Rattus norvegicus Nmrk1 Nicotinamide riboside kinase 1

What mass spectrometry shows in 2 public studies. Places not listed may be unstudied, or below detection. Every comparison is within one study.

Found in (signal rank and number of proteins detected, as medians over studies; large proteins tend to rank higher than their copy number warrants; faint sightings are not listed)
• kidney tubules [#3400 of 5900 (1 study)]
• INS-1E cells [#6200 of 10000 (1 study)]

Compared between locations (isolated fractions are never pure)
• cytoplasm vs total lysate, in Rattus norvegicus INS-1E cells: 1.7-fold higher (n=3)
• tubules vs glomeruli, after ex vivo perifusion, in Rattus norvegicus: 8.5-fold higher (n=3)